CD99L2 CD99 antigen-like protein 2 in Homo sapiens (entries 1 to 173 of 346)

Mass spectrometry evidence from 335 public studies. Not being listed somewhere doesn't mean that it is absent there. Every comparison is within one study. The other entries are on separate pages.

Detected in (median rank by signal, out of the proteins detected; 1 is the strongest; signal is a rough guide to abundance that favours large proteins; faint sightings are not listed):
* iPSC-derived dopaminergic neurons	rank 450 of 8800 (1 study)
* cerebrospinal fluid	rank 290 of 760 (22 studies, middle half 190 to 360)
* A549-ACE2 cells (Homo sapiens with Severe acute respiratory syndrome-related coronavirus)	rank 1000 of 5700 (1 study)
* premotor cortex	rank 860 of 3700 (1 study)
* parietal cortex	rank 860 of 3700 (1 study)
* cerebral cortex	rank 1200 of 5500 (4 studies, 650 to 2200)
* brain	rank 1100 of 4500 (2 studies, 770 to 1400)
* DAOY cells	rank 1400 of 7000 (1 study)
* temporal lobe	rank 1100 of 3800 (1 study)
* amniotic fluid	rank 740 of 1800 (1 study)
* urine	rank 780 of 1900 (4 studies, 210 to 1200)
* myotubes	rank 1300 of 4800 (1 study)
* motor cortex	rank 1100 of 3000 (1 study)
* dorsolateral prefrontal cortex	rank 1100 of 2800 (1 study)
* occipital cortex	rank 1200 of 3800 (1 study)
* frontal cortex	rank 1300 of 3500 (6 studies, 520 to 3400)
* cerebellum	rank 1400 of 3800 (3 studies, 1300 to 1900)
* kidney	rank 1900 of 6400 (1 study)
* RCC4 cells	rank 1900 of 6300 (1 study)
* glioblastoma tumor	rank 1400 of 3100 (1 study)
* white matter	rank 2100 of 6900 (1 study)
* cerebral organoids	rank 2200 of 6800 (3 studies, 2100 to 3600)
* SGBS preadipocytes	rank 1300 of 2600 (1 study)
* hippocampus	rank 1700 of 4100 (4 studies, 670 to 2700)
* differentiated neural progenitor cells	rank 2100 of 5900 (1 study)
* A549 cells (Homo sapiens with Severe acute respiratory syndrome coronavirus 2)	rank 2000 of 5500 (2 studies, 1400 to 2600)
* iPSC-derived retinal pigment epithelium	rank 2400 of 7600 (1 study)
* iPSC-derived astrocytes (Homo sapiens with JC polyomavirus)	rank 2400 of 7600 (1 study)
* iPSC-derived midbrain dopaminergic neurons	rank 2300 of 6800 (2 studies, 2100 to 2500)
* A549-ACE2 cells (Homo sapiens with Severe acute respiratory syndrome coronavirus 2)	rank 2100 of 5400 (2 studies, 930 to 3300)
* pheochromocytoma cells	rank 1700 of 3600 (1 study)
* SUM159PT cells	rank 2100 of 5400 (2 studies, 2100 to 2200)
* metastatic pancreatic ductal adenocarcinoma tumor	rank 2500 of 7000 (1 study)
* brown adipocytes	rank 1600 of 3100 (1 study)
* skeletal muscle	rank 2100 of 5100 (1 study)
* A549-ACE2 cells	rank 2200 of 5400 (2 studies, 920 to 3500)
* synovial fibroblasts	rank 1900 of 4100 (2 studies, 1100 to 2800)
* prefrontal cortex	rank 2200 of 5000 (2 studies, 620 to 3800)
* entorhinal cortex	rank 2200 of 4800 (1 study)
* MV4-11 cells	rank 2600 of 6600 (2 studies, 1600 to 3500)
* iPSC-derived astrocytes	rank 2500 of 6100 (2 studies, 1400 to 3500)
* THP-1 macrophages	rank 2400 of 5500 (4 studies, 1200 to 3800)
* aortic valve	rank 2000 of 3800 (1 study)
* visceral adipose tissue	rank 1600 of 2500 (1 study)
* BT-549 cells	rank 2700 of 7000 (3 studies, 2100 to 4100)
* A549 cells	rank 2800 of 6900 (18 studies, middle half 2300 to 4400)
* glioblastoma primary cells	rank 1900 of 3200 (1 study)
* olfactory bulb	rank 1800 of 2700 (1 study)
* OCI-AML3 cells	rank 2400 of 5200 (2 studies, 1700 to 3200)
* telencephalic organoids	rank 2600 of 5900 (1 study)
* dermal fibroblasts	rank 2600 of 5700 (5 studies, 1800 to 3800)
* medulla oblongata	rank 1800 of 2900 (1 study)
* CA1 region of hippocampus	rank 2500 of 5300 (1 study)
* HFF-1 cells	rank 2900 of 7200 (2 studies, 2600 to 3300)
* pluripotent stem cell-derived neurons	rank 2200 of 4100 (1 study)
* H460 cells	rank 1900 of 3000 (1 study)
* U251 cells	rank 2400 of 4500 (2 studies, 2000 to 2800)
* A549 cells (Homo sapiens with Influenza B virus)	rank 2600 of 5300 (1 study)
* fibroblasts	rank 2900 of 6800 (3 studies, 450 to 3300)
* brainstem	rank 2300 of 4000 (1 study)
* PANC-1 cells	rank 3100 of 7200 (4 studies, 2200 to 3500)
* MDA-MB-231 cells	rank 2600 of 5200 (10 studies, middle half 2200 to 3200)
* endothelial colony forming cells	rank 3300 of 8300 (1 study)
* temporal cortex	rank 2700 of 5300 (1 study)
* muscle-tendon tissue	rank 2000 of 3000 (1 study)
* perirhinal cortex	rank 2600 of 4900 (1 study)
* NCI-H2030 cells	rank 2600 of 5000 (1 study)
* skin fibroblasts	rank 2500 of 4500 (3 studies, 1800 to 4700)
* cardiac endothelial cells	rank 3500 of 8400 (1 study)
* ARPE-19 cells	rank 3500 of 8300 (1 study)
* KMS-34 cells	rank 2600 of 4700 (1 study)
* hippocampal graft (Homo sapiens with Mus musculus)	rank 3400 of 7600 (1 study)
* U937 cells	rank 2800 of 4900 (3 studies, 1500 to 3400)
* A549-hACE2 cells	rank 3300 of 6700 (1 study)
* THP-1 cells	rank 3100 of 6100 (4 studies, 2300 to 3500)
* cortical organoids	rank 3100 of 6100 (1 study)
* glioblastoma	rank 3600 of 8300 (2 studies, 3000 to 4200)
* QH cells	rank 2400 of 3500 (1 study)
* blood outgrowth endothelial cells	rank 3700 of 8300 (1 study)
* coronary artery smooth muscle cells	rank 2400 of 3600 (2 studies, 2200 to 2600)
* meibomian gland carcinoma cells	rank 2500 of 3800 (1 study)
* high-grade glioma	rank 2800 of 4600 (1 study)
* Tig120 fibroblasts	rank 2400 of 3500 (1 study)
* A549-hACE2 cells (Homo sapiens with Severe acute respiratory syndrome coronavirus 2)	rank 3400 of 6700 (1 study)
* microglia	rank 3500 of 7200 (1 study)
* iPSC-derived myoblasts	rank 3100 of 5700 (1 study)
* iPSC-derived neurons	rank 3600 of 7400 (4 studies, 2200 to 5600)
* HEK293T cells (Homo sapiens with Severe acute respiratory syndrome coronavirus 2)	rank 3100 of 5200 (1 study)
* induced neurons	rank 3800 of 8000 (2 studies)
* DLD-1 cells	rank 4100 of 9300 (2 studies, 3500 to 4700)
* liver endothelial cells	rank 3900 of 8400 (1 study)
* GSC456 glioblastoma stem cells	rank 3600 of 7000 (1 study)
* synovial membrane	rank 3600 of 7000 (1 study)
* liver	rank 3200 of 5400 (4 studies, 2900 to 3700)
* dental pulp stem cells	rank 2800 of 4400 (1 study)
* kidney endothelial cells	rank 4000 of 8500 (1 study)
* bone marrow mesenchymal stromal cells	rank 3300 of 5800 (1 study)
* aortic endothelial cells	rank 4100 of 8600 (1 study)
* mesenchymal stem cells	rank 3500 of 6300 (1 study)
* NB4 cells	rank 3400 of 6000 (1 study)
* Jurkat cells	rank 4200 of 8800 (2 studies, 3900 to 4400)
* OCI-AML2 cells	rank 3500 of 6100 (1 study)
* HUVEC	rank 4200 of 8900 (2 studies, 3900 to 4500)
* HCCLM3 cells	rank 3400 of 5800 (1 study)
* Mast97 cells	rank 4200 of 8700 (1 study)
* WM239A cells	rank 3800 of 7200 (1 study)
* Kasumi-1 cells	rank 3200 of 5200 (2 studies, 3100 to 3400)
* peripheral blood mononuclear cells	rank 3600 of 6300 (3 studies, 2900 to 3600)
* HEK293T cells	rank 3600 of 6200 (11 studies, middle half 2600 to 4000)
* MM1 cells	rank 3700 of 6400 (2 studies, 3200 to 4100)
* A549 cells (Homo sapiens with Simian adenovirus Y25 with Severe acute respiratory syndrome coronavirus 2)	rank 3700 of 6400 (1 study)
* monocyte-derived macrophages	rank 3500 of 5700 (3 studies, 1800 to 3500)
* U2OS cells	rank 4400 of 9300 (2 studies, 4400 to 4500)
* lung endothelial cells	rank 4300 of 8500 (1 study)
* AMO-1 cells	rank 3400 of 5300 (1 study)
* A549 cells (Homo sapiens with Influenza A virus)	rank 3500 of 5600 (3 studies, 3100 to 3900)
* fibroblasts (Homo sapiens with Human betaherpesvirus 5)	rank 3900 of 6900 (1 study)
* RPE-1 cells	rank 3200 of 4600 (1 study)
* lentoid bodies	rank 4400 of 8700 (1 study)
* brain endothelial cells	rank 4400 of 8500 (1 study)
* HCT116 cells	rank 5000 of 11000 (1 study)
* MelJuSo cells	rank 3900 of 6700 (1 study)
* kidney tubulointerstitium	rank 3900 of 6800 (1 study)
* HEK293 cells	rank 3900 of 6800 (10 studies, middle half 2800 to 4800)
* SH-SY5Y cells	rank 4500 of 8700 (5 studies, 4300 to 6300)
* SIG-M5 cells	rank 3700 of 5800 (1 study)
* BJ-5ta cells	rank 3900 of 6400 (1 study)
* right atrium	rank 3500 of 5300 (1 study)
* K029A cells	rank 4000 of 6600 (1 study)
* OCI-AML5 cells	rank 3800 of 5900 (1 study)
* brain organoids (Homo sapiens with Oropouche virus)	rank 3600 of 5200 (1 study)
* iPSC-derived cardiomyocytes	rank 4000 of 6500 (3 studies, 2600 to 6600)
* iPSC-derived neural cells	rank 4500 of 8300 (1 study)
* pancreatic neuroendocrine neoplasm	rank 4200 of 7000 (1 study)
* HepG2 cells	rank 4600 of 8100 (2 studies, 3300 to 5800)
* EA.hy926 cells	rank 4500 of 7900 (2 studies, 3200 to 5800)
* interventricular septum	rank 3700 of 5400 (1 study)
* SW620 cells	rank 4600 of 7900 (1 study)
* A-498 cells	rank 4400 of 7400 (1 study)
* SW1990 cells	rank 4300 of 7000 (1 study)
* ML-2 cells	rank 4000 of 5800 (1 study)
* foreskin fibroblasts	rank 4400 of 7200 (1 study)
* MCF7 cells	rank 4300 of 6900 (1 study)
* SW480 cells	rank 4700 of 7900 (1 study)
* LPS141 cells	rank 4300 of 6600 (1 study)
* cholangiocytes	rank 4600 of 7500 (1 study)
* hTERT RPE-1 cells	rank 4500 of 7100 (3 studies, 1500 to 4800)
* HAP1 cells	rank 4700 of 7800 (4 studies, 3700 to 5400)
* MM6 cells	rank 4100 of 5900 (1 study)
* A673 cells	rank 4300 of 6300 (1 study)
* iPSC-derived neuronal cells	rank 4700 of 7600 (1 study)
* mammary xenograft tumor (Homo sapiens with Mus musculus)	rank 4900 of 8300 (1 study)
* iPSC-derived macrophages	rank 5100 of 9100 (1 study)
* 1BR3-hTERT cells	rank 4700 of 7400 (1 study)
* PC-3 cells	rank 4700 of 7600 (3 studies, 2100 to 5200)
* proximal tubular epithelial cells	rank 4300 of 6400 (1 study)
* OPM-2 cells	rank 5000 of 8100 (1 study)
* leukemic stem/progenitor cells	rank 4900 of 7800 (1 study)
* MAST109 cells	rank 5200 of 8700 (1 study)
* mesangial cells	rank 4600 of 6800 (1 study)
* N/TERT-1 keratinocytes	rank 4600 of 6900 (1 study)
* ovarian tumor	rank 5400 of 8900 (1 study)
* KCNR cells	rank 5400 of 8700 (1 study)
* RC-K8 cells	rank 5100 of 7800 (1 study)
* embryoid bodies	rank 5500 of 9000 (1 study)
* T-ALL cells	rank 5100 of 7500 (1 study)
* LP-1 cells	rank 5300 of 8100 (1 study)
* medulloblastoma	rank 5000 of 7200 (1 study)
* PSN1 cells	rank 5600 of 8900 (1 study)
* lymphoma cell lines	rank 5700 of 9100 (1 study)
* mobilized peripheral blood CD34+ cells	rank 5500 of 8300 (1 study)
* SK-MEL-28 cells	rank 6300 of 11000 (1 study)
* TT cells	rank 5600 of 8100 (1 study)